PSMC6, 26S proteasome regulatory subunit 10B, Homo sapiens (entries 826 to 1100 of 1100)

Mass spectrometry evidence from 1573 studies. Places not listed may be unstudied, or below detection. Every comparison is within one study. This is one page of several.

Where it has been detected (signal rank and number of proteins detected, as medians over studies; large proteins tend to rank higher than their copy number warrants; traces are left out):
  tumor interstitial fluid | #1000 of 2200 (1 study)
  dermis | #1100 of 2500 (2 studies, 880 to 1300)
  visceral adipose tissue | #1000 of 2300 (3 studies, 940 to 1100)
  muscle-tendon tissue | #1200 of 3000 (1 study)
  endometrial organoids | #700 of 1100 (1 study)
  temporal cortex | #1500 of 4800 (2 studies)
  type 1 skeletal muscle fibers | #950 of 1900 (1 study)
  endometrial stromal cells | #780 of 1300 (1 study)
  meninges | #1200 of 2800 (2 studies, 1100 to 1300)
  3D intestinal model (Homo sapiens with Entamoeba histolytica) | #780 of 1200 (1 study)
  duodenum | #860 of 1500 (1 study)
  3D bone model | #1300 of 3300 (1 study)
  exocrine pancreas parenchyma | #1100 of 2500 (1 study)
  anus | #1100 of 2600 (1 study)
  thrombus | #1100 of 2300 (1 study)
  ovary | #1400 of 3600 (2 studies, 1200 to 1600)
  myocardium | #1200 of 2800 (1 study)
  substantia nigra | #1600 of 5000 (2 studies, 1500 to 1700)
  MCF7-TR cells | #820 of 1300 (1 study)
  occipital cortex | #1400 of 3800 (1 study)
  left atrial appendage | #1100 of 2200 (1 study)
  olfactory bulb | #1300 of 3000 (2 studies, 940 to 1600)
  terminal ileum | #910 of 1500 (1 study)
  PEO1 cells | #1900 of 6300 (1 study)
  white matter | #1300 of 3100 (4 studies, 740 to 1600)
  thyroid | #1000 of 1900 (3 studies, 960 to 1400)
  surgical drain fluid | #980 of 1700 (1 study)
  parietal cortex | #1500 of 3700 (1 study)
  MKN45 cells | #1200 of 2400 (1 study)
  uterine fluid | #1200 of 2400 (1 study)
  aortic valve | #1500 of 3800 (1 study)
  glomerulus | #1100 of 1900 (3 studies, 750 to 2600)
  brainstem | #1600 of 4000 (1 study)
  temporal artery | #1600 of 4200 (1 study)
  adrenal gland | #2000 of 6300 (3 studies, 1000 to 2100)
  rectal cancer | #1600 of 4000 (1 study)
  lung alveoli | #1000 of 1700 (1 study)
  trigeminal ganglion | #1200 of 2300 (1 study)
  urine | #1200 of 2100 (2 studies, 1100 to 1300)
  appendix | #1200 of 2000 (1 study)
  intracellular in epithelial cells (Pseudomonas aeruginosa with Homo sapiens) | #1700 of 4200 (1 study)
  mature scar | #990 of 1400 (1 study)
  SGBS preadipocytes | #1400 of 2600 (1 study)
  cultured breast cell line | #2200 of 6900 (1 study)
  infected red blood cells (Plasmodium falciparum with Homo sapiens) | #1200 of 1900 (1 study)
  HFE145 cells | #1300 of 2400 (1 study)
  1411H cells | #1200 of 2100 (1 study)
  occipital artery | #1800 of 4200 (1 study)
  dorsolateral prefrontal cortex | #1500 of 2800 (1 study)
  decidua | #1300 of 1900 (1 study)
  NUGC-4 cells | #1400 of 2300 (1 study)
  dental plaque (microbial community with Homo sapiens) | #1500 of 2500 (1 study)
  OV231 cells | #2600 of 7200 (1 study)
  low-grade serous ovarian cancer cells | #1800 of 3400 (1 study)

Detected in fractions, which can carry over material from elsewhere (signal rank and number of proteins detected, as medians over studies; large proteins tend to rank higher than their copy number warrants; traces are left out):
  LNCaP cells, extracellular vesicles | #120 of 3800 (1 study)
  MT-2 cells, culture medium (Homo sapiens with human T-lymphotropic virus 1) | #73 of 830 (1 study)
  iPSC-derived cortical neurons, insoluble fraction | #190 of 3200 (1 study)
  PC-3 cells, extracellular vesicles | #200 of 3600 (1 study)
  IMR-90 cells, soluble fraction | #300 of 7100 (1 study)
  naive pluripotent stem cells, chromatin | #290 of 5600 (1 study)
  fibroblasts, cytosol | #320 of 6100 (1 study)
  MIHA cells, extracellular vesicles | #170 of 1800 (1 study)
  fibroblasts, cytosol (Homo sapiens with Murine respirovirus) | #320 of 5900 (1 study)
  melanoma cells, 40S ribosomal subunits | #88 of 460 (1 study)
  HEK293T cells, extracellular vesicles | #200 of 2100 (3 studies, 190 to 610)
  engineered vascular tissue, ECM-enriched extract (guanidine) | #390 of 7800 (1 study)
  NCI-H358 cells in decellularized lung scaffold, extracellular matrix extract (Homo sapiens with Rattus norvegicus) | #250 of 3000 (1 study)
  endothelial cells, extracellular vesicles | #160 of 1100 (1 study)
  HIPEC cells, extracellular vesicles (Homo sapiens with Human betaherpesvirus 5) | #240 of 2300 (1 study)
  IMR-90 cells, insoluble fraction | #440 of 7300 (1 study)
  red blood cells, membranes | #170 of 1100 (1 study)
  MDA-MB-231 cells, nucleus | #360 of 4600 (1 study)
  Expi293F cells, extracellular vesicles | #280 of 2900 (1 study)
  primary NK cells, extracellular vesicles | #220 of 1700 (1 study)
  breast fibroblasts, extracellular vesicles | #190 of 1100 (1 study)
  K562 cells, NP-40-soluble fraction | #420 of 5400 (1 study)
  virions (Zaire ebolavirus with Homo sapiens) | #330 of 3300 (1 study)
  engineered vascular tissue, soluble extract | #520 of 8100 (1 study)
  foreskin fibroblasts, nucleus | #400 of 4500 (1 study)
  HEK293 cells, culture medium | #300 of 2500 (1 study)
  HEK293 cells, soluble fraction | #400 of 4300 (1 study)
  HEK293 cells, cytosol | #360 of 3500 (1 study)
  AC16 cells, extracellular vesicles | #280 of 2000 (1 study)
  MIA PaCa-2 cells, membranes | #300 of 2300 (1 study)
  HIPEC cells, extracellular vesicles | #310 of 2200 (1 study)
  HCT116 cells, cytoplasm | #360 of 3000 (2 studies, 350 to 370)
  Huh7 cells, cytoplasm | #500 of 5700 (1 study)
  LAPC-4 cells, extracellular vesicles | #500 of 5600 (1 study)
  breast adipose tissue, extracellular vesicles | #320 of 2300 (1 study)
  MHCC97L cells, extracellular vesicles | #260 of 1500 (1 study)
  MDA-MB-231 cells, cytosol | #450 of 4200 (1 study)
  U2OS cells, SDS-insoluble fraction | #220 of 1000 (1 study)
  MDA-MB-231 cells, sheddome supernatant | #320 of 2100 (1 study)
  K562 cells, lysosomal insoluble fraction | #430 of 3600 (1 study)
  Huh7 cells, culture medium | #280 of 1400 (1 study)
  HEK293T cells, FUS droplets | #360 of 2400 (1 study)
  HEK293F cells, cytoplasm | #580 of 5700 (1 study)
  kidney organoids, cellular fraction | #490 of 4100 (1 study)
  pancreatic cancer cell lines, culture medium | #500 of 4100 (1 study)
  16HBE14o- cells, microvesicles | #480 of 3800 (1 study)
  kidney organoids, extracellular matrix | #460 of 3500 (1 study)
  NGP cells, plasma membrane | #580 of 5500 (1 study)
  MCF7 cells, cytosol | #230 of 810 (1 study)
  SW480 cells, extracellular vesicles | #360 of 2000 (1 study)
  brain microvascular endothelial cells, extracellular vesicles (Homo sapiens with Escherichia coli) | #280 of 1200 (1 study)
  vascular smooth muscle cells, extracellular vesicles | #500 of 3900 (1 study)
  THP-1 cells, culture medium | #360 of 2000 (1 study)
  colorectal cancer cell lines, culture medium | #520 of 4100 (1 study)
  DiFi cells, extracellular nanoparticles | #300 of 1300 (1 study)
  cancer-associated fibroblasts, culture medium | #540 of 4100 (1 study)
  fetal cortex cerebroids, soluble ECM fraction | #450 of 2800 (1 study)
  MDA-MB-231 cells, membranes | #560 of 4300 (1 study)
  SK-OV-3 cells, extracellular vesicles | #290 of 1200 (1 study)
  iPSC-derived astrocytes, extracellular vesicles (Homo sapiens with JC polyomavirus) | #520 of 3600 (1 study)
  KG-1a cells, SMA-resistant membranes | #440 of 2700 (1 study)
  C-33 A cells, cytoplasm | #420 of 2300 (1 study)
  lung cancer cell lines, culture medium | #570 of 4100 (1 study)
  BEAS-2B cells, cytoplasm | #550 of 3800 (1 study)
  HT-1197 cells, amyloid fraction | #350 of 1500 (1 study)
  fibroblasts, nucleus (Homo sapiens with Murine respirovirus) | #750 of 6600 (1 study)
  AGS cells, extracellular vesicles | #350 of 1400 (1 study)
  U2OS cells, nucleus | #510 of 3100 (1 study)
  virions (Human betaherpesvirus 5 with Homo sapiens) | #440 of 2300 (2 studies, 430 to 450)
  fibroblasts, nucleus | #760 of 6600 (1 study)
  MCF-7 cells, extracellular vesicles | #460 of 2400 (2 studies, 350 to 560)
  AGS cells, extracellular vesicles (Homo sapiens with Helicobacter pylori) | #370 of 1600 (1 study)
  HEK293F cells, cytosol | #510 of 2900 (1 study)
  fetal cortex cerebroids, cellular CHAPS-soluble fraction | #500 of 2700 (1 study)
  HCT116 cells, extracellular vesicles | #410 of 1800 (1 study)
  HBEC34-KT cells, culture medium | #690 of 5000 (1 study)
  Jurkat cells, extracellular vesicles | #540 of 3100 (2 studies, 440 to 640)
  foreskin fibroblasts, cytoplasm | #750 of 5900 (1 study)
  MEG-01 cells, secretome | #480 of 2300 (1 study)
  MHCCLM3 cells, extracellular vesicles | #380 of 1500 (1 study)
  liver, microsomes | #620 of 3800 (1 study)
  COLO 205 cells, extracellular vesicles | #470 of 2100 (1 study)
  HCT116 cells, nucleus | #600 of 3500 (3 studies, 270 to 1000)
  NB-EBC1 cells, plasma membrane | #720 of 5000 (1 study)
  SiHa cells, cytoplasm | #470 of 2200 (1 study)
  iPSC-derived astrocytes, extracellular vesicles | #620 of 3600 (1 study)
  iPSC-derived cardiac fibroblast matrix, decellularized extracellular matrix | #780 of 5700 (1 study)
  KE-37 cells, centrosomes | #570 of 3000 (1 study)
  brain microvascular endothelial cells, extracellular vesicles | #490 of 2200 (2 studies, 400 to 580)
  K562 cells, extracellular vesicles | #440 of 1700 (2 studies, 300 to 570)
  trophectoderm stem cells, nanovesicles | #480 of 2100 (1 study)
  C91/PL cells, virions (Homo sapiens with Human T-lymphotropic virus 1) | #480 of 2100 (1 study)
  HEK293 cells, polysome fractions 9-10 | #580 of 2900 (1 study)
  seminal plasma, extracellular vesicles | #520 of 2200 (1 study)
  MDA-MB-231 cells, culture medium | #580 of 2800 (2 studies, 470 to 700)
  pancreatic stellate cells, culture medium | #500 of 2100 (1 study)
  16HBE14o- cells, microvesicles (Homo sapiens with Mycobacteroides abscessus) | #740 of 4500 (1 study)
  MDA-MB-231 cells, extracellular vesicles | #500 of 1900 (2 studies, 490 to 510)
  angular gyrus, sarkosyl-insoluble fraction | #1000 of 7500 (1 study)
  LoVo cells, extracellular vesicles | #520 of 2000 (1 study)
  neuroblastoma xenograft, plasma membrane | #770 of 4300 (1 study)
  SUIT-2 cells, culture medium | #520 of 1900 (1 study)
  cerebral cortex, microvessels | #940 of 6100 (1 study)
  fibroblasts, organelles | #990 of 6700 (1 study)
  BLaER1 cells, chromatin | #840 of 4800 (1 study)
  L363 cells, cell surface | #660 of 3000 (1 study)
  AMO-1 cells, cell surface | #710 of 3300 (2 studies, 600 to 820)
  fibroblasts, organelles (Homo sapiens with Murine respirovirus) | #1000 of 6700 (1 study)
  spinal cord, synaptoneurosomes | #940 of 5500 (1 study)
  glioblastoma cells, culture medium | #630 of 2400 (1 study)
  SU-DHL-5 cells, chromatin | #760 of 3400 (1 study)
  U2OS cells, mitochondria-enriched membranes | #820 of 3900 (1 study)
  trophectoderm stem cells, extracellular vesicles | #630 of 2300 (1 study)
  HEK293T cells, microsomes | #1100 of 6400 (1 study)
  MIA PaCa-2 cells, culture medium | #670 of 2600 (2 studies, 660 to 690)
  myotubes, culture medium | #670 of 2500 (1 study)
  Caco-2 cells, culture medium | #630 of 2200 (1 study)
  PANC-1 cells, extracellular vesicles | #680 of 2500 (1 study)
  ASC52telo cells, extracellular vesicles | #830 of 3700 (1 study)
  HEK293F cells, nucleus | #980 of 5100 (1 study)
  NBL-S cells, plasma membrane | #950 of 4800 (1 study)
  U937 cells, culture medium | #630 of 2100 (1 study)
  RKO cells, culture medium | #640 of 2200 (1 study)
  LS1034 cells, culture medium | #1000 of 5700 (1 study)
  MM.1S cells, cell surface | #740 of 2900 (1 study)
  HCT116 cells, membranes | #770 of 3100 (2 studies, 680 to 860)
  fibroblasts, mitochondria | #670 of 2300 (1 study)
  iPSC-derived motor neurons, synaptosomes | #800 of 3300 (1 study)
  bronchial epithelial cells, mucus | #880 of 4000 (1 study)
  PNT2 cells, membranes | #770 of 3000 (1 study)
  white matter, extracellular vesicles | #830 of 3500 (1 study)
  metastatic melanoma tissue, extracellular vesicles | #1100 of 6000 (1 study)
  pancreatic ductal adenocarcinoma cells, secretome | #810 of 3100 (1 study)
  rhabdomyosarcoma cells, membranes | #990 of 4500 (1 study)
  U2OS cells, microtubule-enriched residue | #790 of 2800 (1 study)
  NCI-H358 tumoroids, extracellular matrix extract | #740 of 2500 (1 study)
  retinal pigment epithelium, mitochondria-enriched fraction | #960 of 4100 (1 study)
  nasal epithelial cells, mucus | #960 of 4000 (1 study)
  T128 cells, cell surface | #820 of 2800 (1 study)
  SW480 cells, culture medium | #1100 of 5100 (1 study)
  pancreatic cancer cell lines, cell surface | #1000 of 3600 (1 study)
  HEK293 cells, nucleoplasm | #1100 of 3700 (2 studies, 1000 to 1100)
  SH-SY5Y cells, plasma membrane | #1200 of 4600 (1 study)
  U2OS cells, mitochondrial membranes | #1100 of 3600 (1 study)
  cerebral cortex, synaptoneurosomes | #1300 of 5400 (1 study)
  retina, lysis buffer extract | #1200 of 4400 (1 study)
  SK-N-BE(2)-C cells, plasma membrane | #1300 of 4900 (1 study)
  NLF cells, plasma membrane | #1300 of 4300 (1 study)
  retina, RIPA buffer extract | #1300 of 4600 (1 study)
  A549 cells, late endosomes (Homo sapiens with Influenza A virus) | #1800 of 7200 (1 study)
  A549 cells, early endosomes (Homo sapiens with Influenza A virus) | #2000 of 7400 (1 study)

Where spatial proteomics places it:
  proteasome | U2OS cells, HEK293 cells, iPSC-CMs, CFBE41o- cells, A549 cells
  cytoplasm | MRC-5 cells, fibroblasts

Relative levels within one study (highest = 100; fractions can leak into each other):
  hepatic stellate cells 100, liver sinusoidal endothelial cells 98, hepatocytes 62, Kupffer cells 38
  HEL92.1.7 cells 100, MM6 cells 92, SET-2 cells 89, KG-1 cells 86, down to ML-2 cells 46
  U2OS cells 100, RPE1 cells 69, HEK293T cells 57, HCT116 cells 51
  HPAC cells 100, SW1990 cells 84, Panc 10.05 cells 67, AsPC-1 cells 53, down to MIA PaCa-2 cells 37
  GIN31 cells 100, GIN8 cells 62, astrocytes 43, GIN28 cells 31
  PANC-1 cells 100, PANC-1 and stellate cell co-culture 76, pancreatic stellate cells 17
  fractions of neural stem cells: cytosol 100, whole 83, nucleus 28
  fractions of HEK293T cells: microsomes 100, whole 66, REEP5-positive ER membrane vesicles 52
  fractions of MDA-MB-231 cells: small extracellular vesicles 100, blebbisomes 29, motile vesicles 26, large extracellular vesicles 13

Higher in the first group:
  PeS-9 (4 µM, 48 h) vs DMSO vehicle [human 22Rv1 prostate cancer cells]: 1.8× (n=3)
  SARS-CoV-2 infection vs mock [primary human brain astrocytes cultured from healthy cortical tissue]: 1.3× (n=3)
  EBV infection (28 days) vs uninfected [primary B cells isolated from human peripheral blood and cultured]: 1.3× (n=3)
  SARS-CoV-2 infection (24 h) vs mock [human Calu-3 cells]: 1.4× (n=3)
  cortical organoids (BrainPhys medium) vs undifferentiated iPSCs [10-week cortical organoids differentiated from human induced pluripotent stem cells vs human induced pluripotent stem cells (UCLiOO017-A-1 line)]: 1.9× (n=3)
  heat shock vs control [crude chromatin fraction of human HEK293 cells]: 4.7× (n=3)
  heat shock followed by recovery vs control [crude chromatin fraction of human HEK293 cells]: 3.9× (n=3)
  Httex1 72Q-GFP vs GFP alone [urea-soluble insoluble fraction of human HEK293 cells transfected with huntingtin exon 1 constructs]: 7.7× (n=3)
  HNF4A DNA-binding domain deletion vs wild type, at day 16 [immature hepatocytes (day 16 of differentiation) derived from human embryonic stem cells]: 1.5× (n=4)
  fibrotic honeycomb airways vs non-fibrotic control airways [airway cells laser-microdissected from human lung tissue sections]: 1.6× (n=6)
  long-term estrogen-deprived (LTED) vs parental, both serum-starved and unstimulated [human MCF7 breast cancer cells]: 1.5× (n=3)
  day 18 vs day 0 of neuronal induction, 3D culture [human ReNcell neural stem cells differentiated into neurons]: 1.3× (n=2)
  periprosthetic joint infection vs non-infectious arthroplasty failure [sonicate fluid from arthroplasty components removed at revision surgery from people]: 1.8× (n=24)
  Sertoli cell only syndrome vs obstructive azoospermia with normal spermatogenesis [formalin-fixed paraffin-embedded testis biopsies from men with azoospermia]: 1.8× (n=9)
  olaparib vs DMSO, both ARH3 knockout with 90 min H2O2 [chromatin fraction of human U2OS ARH3 knockout cells]: 1.5× (n=4)

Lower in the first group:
  ARDS vs healthy control [sorted CD14++CD16- classical blood monocytes of adults]: 2.1× (n=4)
  day 12 of hepatogenic differentiation vs day 0 undifferentiated [human induced pluripotent stem cells undergoing hepatogenic differentiation]: 1.5× (n=4)
  day 20 of HC3X differentiation vs day 0 undifferentiated [human induced pluripotent stem cells undergoing hepatogenic differentiation]: 1.5× (n=4)
  narciclasine (24 h) vs DMSO [human HMC3 microglial cells]: 1.7× (n=3)
  day 11 of differentiation vs day 0 iPSCs [human Ff-I01 iPSCs differentiated into hepatocyte-like cells in 2D culture]: 1.3× (n=3)
  day 13 of differentiation vs day 0 iPSCs [human Ff-I01 iPSCs differentiated into hepatocyte-like cells in 2D culture]: 1.6× (n=3)
  day 17 of differentiation vs day 0 iPSCs [human Ff-I01 iPSCs differentiated into hepatocyte-like cells in 2D culture]: 1.8× (n=2)
  day 21 of differentiation vs day 0 iPSCs [human Ff-I01 iPSCs differentiated into hepatocyte-like cells in 2D culture]: 1.3× (n=3)
  severe alcohol-related hepatitis vs healthy liver [RIPA-soluble protein fraction of human liver tissue]: 1.7× (n=11)
  severe alcohol-related hepatitis vs alcohol-related cirrhosis [RIPA-soluble protein fraction of human liver tissue]: 1.6× (n=12)
  CL1-5 cell line vs CL1-0 cell line [membrane proteins from human lung adenocarcinoma cell lines]: 1.6× (n=3)
  palbociclib (7 days) vs DMSO, in serum-containing medium [human MDA-MB-231 breast cancer cells]: 1.4× (n=2)
  TNF plus cycloheximide (24 h) vs before treatment [culture supernatant of human THP-1 cells]: 2.2× (n=4)

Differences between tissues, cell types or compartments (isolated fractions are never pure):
  primary adipocytes vs stromal vascular fraction [Homo sapiens]: 1.5× higher (n=7)
  anion exchange late peak vs protein extract [guanidine-HCl extracts of thoracic aortic aneurysm tissue from patients]: 2.3× higher (n=4)
  density fraction 4 (endo-lysosomal-enriched EVs) vs fraction 1 (plasma membrane-enriched EVs) [extracellular vesicles isolated by density gradient from postmortem brain tissue of individuals with Alzheimer's disease]: 1.5× higher (n=8)
  P1 subpopulation vs unfractionated bulk sEVs [Homo sapiens cardiac progenitor cells extracellular vesicles]: 1.8× lower (n=4)
  nucleus vs cytosol, resting cells [Homo sapiens CD4+ T cells]: 2.9× lower (n=3)
  membrane/organelle fraction vs cytosol, resting cells [Homo sapiens CD4+ T cells]: 1.9× lower (n=3)
  nucleus vs cytoplasm in mock-infected cells [Homo sapiens cultured cells]: 7× lower (n=4)
  supermeres vs extracellular vesicle pellet, 2D culture [conditioned medium of human DiFi colorectal cancer cells]: 8.4× lower (n=3)
  supermeres vs extracellular vesicle pellet, 3D culture [conditioned medium of human DiFi colorectal cancer cells]: 24× lower (n=3)
  fibroblastic foci vs IPF alveoli [laser-capture microdissected formalin-fixed lung tissue from humans]: 2× lower (n=12)
  nuclear vs cytoplasmic fraction, mock-infected [Homo sapiens foreskin fibroblasts]: 2.6× higher (n=3)
  nuclear fraction vs cytoplasmic fraction [Homo sapiens HEK293F cells]: 1.6× lower (n=4)
  microsomes vs cell lysate [human HEK293T cells expressing cleavable epitope-tagged REEP5]: 1.5× higher (n=3)
  microsomes vs cell lysate [human HEK293T cells expressing cleavable epitope-tagged SEC61b]: 1.4× higher (n=3)
  hepatic stellate cells vs hepatocytes [Homo sapiens]: 1.7× higher (n=3)
  KURAMOCHI vs NIHOVCAR3 cells [Homo sapiens]: 1.9× lower (n=6)
  liver sinusoidal endothelial cells vs hepatocytes [Homo sapiens]: 1.6× higher (n=3)
  MoVes vs small EVs [extracellular vesicles from human MDA-MB-231 breast cancer cells]: 3.7× lower (n=3)
  nucleus vs whole cell input [human neural stem cells]: 2.8× lower (n=4)
  nucleus vs cytosol [human neural stem cells]: 3.4× lower (n=4)
  PC3 vs 22RV1 cells, both vehicle controls in full medium [Homo sapiens]: 1.6× higher (n=2)
  RKO cells vs iPSCs [Homo sapiens]: 1.4× lower (n=3)
  small extracellular vesicles vs cell lysate [human SW480 colorectal cancer cells]: 2.5× lower (n=3)
  large extracellular vesicles vs cell lysate [human SW480 colorectal cancer cells]: 2× lower (n=3)
  small membrane-bound remnants vs cell lysate [human SW480 colorectal cancer cells]: 1.6× higher (n=3)
  large extracellular vesicles vs cell lysate [human SW620 colorectal cancer cells]: 1.8× lower (n=3)
  extracellular vesicles vs whole cell lysate [Homo sapiens trophectoderm stem cells]: 1.5× lower (n=6)

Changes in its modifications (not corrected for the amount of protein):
  K197 ubiquitination (GlyGly-lysine) (P62333): TRAF7 knockdown vs GFP shRNA control [human meningeal cells derived from primary cells, cultured in vitro]: 2.9× higher (n=3)
  K274 ubiquitination (GlyGly-lysine) (P62333): TRAF7 knockdown vs GFP shRNA control [human meningeal cells derived from primary cells, cultured in vitro]: 3.4× higher (n=3)
  S244 phosphorylation (P62333): glucagon vs vehicle [human hepatocellular carcinoma cells, phosphopeptide-enriched]: 7.1× higher (n=4)
  S244 phosphorylation (P62333): 18 nM carfilzomib (24 h) vs DMSO [human MM.1S multiple myeloma cells]: 13× higher (n=3)